# NFKBIA – NF-kappa-B inhibitor alpha, Homo sapiens

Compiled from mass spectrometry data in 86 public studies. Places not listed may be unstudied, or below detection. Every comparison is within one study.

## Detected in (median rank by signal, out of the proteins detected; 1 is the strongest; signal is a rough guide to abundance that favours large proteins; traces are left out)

- skeletal muscle fibers; rank 1300 of 3200 (1 study)
- LPS141 cells; rank 2700 of 8200 (1 study)
- femoral artery; rank 1800 of 3600 (1 study)
- NCI-H1975 cells; rank 2900 of 7900 (1 study)
- BLM cells; rank 2900 of 7700 (1 study)
- 1321N1 cells; rank 3800 of 11000 (1 study)
- lymphoma cell lines; rank 3600 of 9100 (1 study)
- adrenal gland; rank 2300 of 3600 (1 study)
- prostate cancer cells; rank 3700 of 9600 (1 study)
- ovarian tumor; rank 3700 of 8900 (1 study)
- MIA PaCa-2 cells; rank 3700 of 8600 (1 study)
- breast; rank 3500 of 7300 (1 study)
- lung endothelial cells; rank 3800 of 8500 (1 study)
- colon goblet cells; rank 3400 of 6800 (1 study)
- naive T cells; rank 3100 of 5400 (1 study)
- VCaP cells; rank 3300 of 6300 (2 studies, 2700 to 4000)
- SCaBER cells; rank 3100 of 5400 (1 study)
- kidney endothelial cells; rank 4000 of 8500 (1 study)
- MM.1S cells; rank 3600 of 7000 (3 studies, 3500 to 5800)
- BT-474 cells; rank 3900 of 8000 (2 studies, 3400 to 4300)
- peripheral blood mononuclear cells; rank 3500 of 6500 (2 studies, 3000 to 4000)
- LP-1 cells; rank 4000 of 8100 (1 study)
- organotypic epidermis; rank 3600 of 6700 (1 study)
- AMO-1 cells; rank 3200 of 5300 (1 study)
- memory T cells; rank 3400 of 5500 (1 study)
- liver endothelial cells; rank 4200 of 8400 (1 study)
- QBI-293 cells; rank 3900 of 7000 (1 study)
- aortic endothelial cells; rank 4300 of 8600 (1 study)
- cardiac endothelial cells; rank 4300 of 8400 (1 study)
- LM3 cells; rank 3400 of 5300 (1 study)
- Jurkat cells; rank 4000 of 7100 (4 studies, 2700 to 4600)
- OPM-2 cells; rank 4300 of 8100 (1 study)
- 22Rv1 cells; rank 3900 of 6700 (3 studies, 3200 to 4300)
- EBC-1 cells; rank 4000 of 7100 (1 study)
- H441 cells; rank 4200 of 7700 (2 studies, 4100 to 4400)
- endothelial colony forming cells; rank 4400 of 8300 (1 study)
- brain endothelial cells; rank 4500 of 8500 (1 study)
- articular chondrocytes; rank 4200 of 7200 (1 study)
- NCI-H2030 cells; rank 4400 of 7900 (1 study)
- pancreas; rank 4000 of 6200 (1 study)
- MCF-7 cells; rank 4400 of 7700 (6 studies, 2400 to 5800)
- SK-MEL-147 cells; rank 4500 of 8000 (1 study)
- PC-3 cells; rank 4400 of 7700 (2 studies, 3700 to 5200)
- SW620 cells; rank 4200 of 6800 (1 study)
- A2780 cells; rank 4400 of 7300 (1 study)
- skin organoid epidermis; rank 4400 of 7100 (1 study)
- HUVEC; rank 4800 of 8500 (3 studies, 4000 to 5900)
- blastocyst; rank 3900 of 5800 (1 study)
- SK-N-BE(2) cells; rank 4600 of 7600 (1 study)
- HepG2 cells; rank 4800 of 8200 (3 studies, 4800 to 6000)
- AML cells; rank 4300 of 6600 (1 study)
- K562 cells; rank 4700 of 7800 (2 studies, 4100 to 5300)
- HAP1 cells; rank 5100 of 9000 (2 studies, 4400 to 5800)
- KM12SM cells; rank 4400 of 6700 (1 study)
- Ramos cells; rank 4500 of 6800 (1 study)
- SW480 cells; rank 4600 of 6900 (1 study)
- SW1463 cells; rank 5100 of 8600 (1 study)
- U2OS cells; rank 5400 of 9300 (2 studies, 4700 to 6000)
- A549 cells; rank 5400 of 9300 (3 studies, 4900 to 5900)
- HEK293 cells; rank 5100 of 8000 (4 studies, 2700 to 7400)
- medulloblastoma; rank 5100 of 8200 (1 study)
- colon organoids; rank 4900 of 7500 (1 study)
- MV4-11 cells; rank 5200 of 8400 (2 studies, 5000 to 5500)
- medulloblastoma tumor; rank 5200 of 8300 (1 study)
- mobilized peripheral blood CD34+ cells; rank 5200 of 8300 (1 study)
- blood outgrowth endothelial cells; rank 5300 of 8300 (1 study)
- LNCaP cells; rank 5200 of 7700 (2 studies, 4400 to 5900)
- D283 Med cells; rank 5800 of 9600 (1 study)
- leukemic stem/progenitor cells; rank 5300 of 7800 (1 study)
- DLD-1 cells; rank 6000 of 9300 (2 studies, 5800 to 6200)
- MDA-MB-231 cells; rank 6200 of 9500 (2 studies, 6100 to 6300)
- colorectal tumor; rank 6400 of 10000 (1 study)
- NCI-H660 cells; rank 6500 of 9500 (1 study)
- LS180 cells; rank 7100 of 11000 (1 study)
- HCT116 cells; rank 7400 of 11000 (1 study)
- Merkel cell carcinoma xenograft tumor (Homo sapiens with Mus musculus); rank 7400 of 11000 (1 study)

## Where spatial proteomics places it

- cytosol, including cytoskeleton; HCC827 cells

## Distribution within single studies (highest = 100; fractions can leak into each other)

- MCF7 cells 100, LCC2 cells 79, HCC1937 cells 74, SK-BR-3 cells 65, down to HCC1187 cells 30
- HCC38 cells 100, MCF7 cells 98, T47D cells 66, MDA-MB-157 cells 59, down to SUM149PT cells 37
- HCC1937 cells 100, MDA-MB-453 cells 66, HCC1599 cells 54, BT-549 cells 50, down to MDA-MB-468 cells 39
- LPS141 cells 100, NCI-H1975 cells 90, BLM cells 84, MCF7 cells 68, down to SK-MEL-2 cells 9

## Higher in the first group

- human 22Rv1 prostate cancer cells vs human RWPE-1 benign prostate epithelial cells; 22Rv1 prostate cancer cells vs benign RWPE-1 cells, both in MEM: 1.6x (n=3)
- human A549 cells; influenza A virus infection (18 h) vs mock: 1.5x (n=3)
- human fibroblast cells; Sendai virus (8 h) vs uninfected: 1.4x (n=2)
- human HEK293T cells; chronic heat stress 39 °C for 4 days vs 37 °C, Hsp90α knockout: 1.5x (n=3)
- H9 human embryonic stem cells differentiating into induced neurons by NGN2 induction; day 6 vs day 0 of neuronal differentiation: 1.8x (n=2)
- H9 human embryonic stem cells differentiating into induced neurons by NGN2 induction; day 8 vs day 0 of neuronal differentiation: 1.7x (n=2)
- H9 human embryonic stem cells differentiating into induced neurons by NGN2 induction; day 10 vs day 0 of neuronal differentiation: 1.5x (n=2)
- H9 human embryonic stem cells differentiating into induced neurons by NGN2 induction; day 12 vs day 0 of neuronal differentiation: 1.3x (n=2)
- human iPSC-derived cardiomyocytes; day 60 vs day 5 of maturation, cTnC D65A mutant: 3.3x (n=3)
- human iPSC-derived macrophages (KOLF2 line) differentiated in culture; LPS (24 h) vs unstimulated: 1.6x (n=3)
- human MCF7 breast cancer cells; long-term estrogen-deprived (LTED) cells in their own estrogen-free medium vs parental cells in normal medium: 1.7x (n=3)
- human monocyte-derived dendritic cells differentiated in culture from blood monocytes; LPS (4 h) vs untreated: 2.3x (n=5)
- human NCI-H1944 lung adenocarcinoma cells; IFN-γ (24 h) vs no IFN-γ, both with negative control siRNA: 1.4x (n=3)
- human NCI-H1944 lung adenocarcinoma cells; IFN-γ (24 h) vs no IFN-γ, both with PTP4A1 siRNA: 1.3x (n=3)
- human PANC-1 pancreatic cancer cells; RMC-7977 (24 h) vs DMSO: 1.6x (n=3)
- human PANC-1 pancreatic cancer cells; RMC-7977 (168 h) vs DMSO: 1.8x (n=3)

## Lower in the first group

- primary B cells isolated from human peripheral blood and cultured; EBV infection (2 days) vs uninfected: 1.7x (n=3)
- primary B cells isolated from human peripheral blood and cultured; EBV infection (4 days) vs uninfected: 2.7x (n=3)
- primary B cells isolated from human peripheral blood and cultured; EBV infection (7 days) vs uninfected: 2.5x (n=3)
- primary B cells isolated from human peripheral blood and cultured; EBV infection (28 days) vs uninfected: 2.4x (n=3)
- human HEK293 wild-type cells; hypoxia (1% O2, 1 week) vs normoxia (21% O2): quantified only in Normoxia (n=3)
- human HEK293T cells; NDUFB10 knockout vs wild type: 1.6x (n=3)
- human induced pluripotent stem cells 201B7 vs human dermal fibroblasts HDF1388 in culture; iPSC 201B7 vs parental dermal fibroblasts: quantified only in Fibroblasts (n=3)
- early-stage non-small cell lung cancer tumours; large cell neuroendocrine carcinoma vs adenocarcinoma: 1.4x (n=10)
- human OV231 ovarian cancer cells; wheldone (1 µM, 24 h) vs DMSO: 1.5x (n=3)

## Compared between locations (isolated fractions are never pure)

- Homo sapiens CD4+ T cells; nucleus vs cytosol, resting cells: 4.1x lower (n=3)
- Homo sapiens CD4+ T cells; membrane/organelle fraction vs cytosol, resting cells: 3x lower (n=3)
- Homo sapiens; HepG2 cells vs PH5CH hepatocytes: 1.7x higher (n=3)